Hippocampal proteome of Nrf2 knockout versus wild-type mice

Hippocampi from mice lacking the transcription factor Nrf2 (Nfe2l2) were compared with those from wild-type mice by label-free data-independent acquisition mass spectrometry. Nrf2 drives expression of many antioxidant and detoxifying enzymes, including glutathione S-transferases and glutathione reductase, and its activity declines with age. The study asked how its loss shapes the hippocampus and its response to seeded tau pathology. Contrary to the usual view of Nrf2 as neuroprotective, knockout mice showed markedly reduced tau seeding and spreading after hippocampal inoculation with Alzheimer's disease-derived tau.

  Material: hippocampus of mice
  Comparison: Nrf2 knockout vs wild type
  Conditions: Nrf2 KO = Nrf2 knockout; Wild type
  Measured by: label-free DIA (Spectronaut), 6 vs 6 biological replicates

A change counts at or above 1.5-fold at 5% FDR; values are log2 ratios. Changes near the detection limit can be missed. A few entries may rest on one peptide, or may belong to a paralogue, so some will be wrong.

Of 4825 proteins compared, 30 were higher and 16 lower in “Nrf2 KO” than in “Wild type”.

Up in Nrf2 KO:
Arhgdib [Q61599]: +2.4; Thrsp [Q62264]: +1.8; Cr1l [Q64735]: +1.5; C1qc [Q02105]: +1.5; Hmgcl [P38060]: +1.3; Cldn10 [Q9Z0S6]: +1.2; C1qa [P98086]: +1.2; Slc22a23 [Q3UHH2]: +1.1; C1qb [P14106]: +1.1; Glipr2 [Q9CYL5]: +1.1; Clec2l [P0C7M9]: +1.0; Arxes1/Arxes2 [C0HK79]: +1.0; Nckipsd [Q9ESJ4]: +1.0; Adgrb1 [Q3UHD1]: +0.9; Asphd1 [Q2TA57]: +0.9; Nap1l5 [Q9JJF0]: +0.9; Vcan [Q62059]: +0.9; Fam177a1 [Q8BR63]: +0.9; Aldh7a1 [Q9DBF1]: +0.9; Tkfc [Q8VC30]: +0.8; Hs1bp3 [Q3TC93]: +0.8; Ogdh [Q60597]: +0.8; Npc1 [O35604]: +0.8.
Yes1 [Q04736]: +0.7; Itgam [P05555]: +0.7; Syt1 [P46096]: +0.7; Rbp1 [Q00915]: +0.6; Wdr12 [Q9JJA4]: +0.6; Acaa1a [Q921H8]: +0.6; Pgam2 [O70250]: +0.6.

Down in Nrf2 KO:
Tbrg4 [Q91YM4]: -1.9; Ppih [Q9D868]: -1.7; Gstm1 [P10649]: -1.5; Gfap [P03995]: -1.4; Hebp1 [Q9R257]: -1.1; Mpst [Q99J99]: -1.0; Hapln4 [Q80WM4]: -0.9; Ovca2 [Q9D7E3]: -0.9; Cmc1 [Q9CPZ8]: -0.9; Rida [P52760]: -0.8; Gnpda1 [O88958]: -0.8; Acsf2 [Q8VCW8]: -0.8; Sh3bp1 [P55194]: -0.7; Mfge8 [P21956]: -0.7; Gsr [P47791]: -0.7; Ppp1r3g [Q9CW07]: -0.6.

Classic Nrf2-dependent antioxidant enzymes, glutathione S-transferase Mu 1 and glutathione reductase, are lower in the knockout, as is 3-mercaptopyruvate sulfurtransferase. All three C1q chains and the microglial integrin Itgam are higher, which points to altered complement and microglial activity. Some of the largest changes, such as Arhgdib, Tbrg4 and Ppih, have no obvious link to Nrf2 and may partly reflect genetic background differences.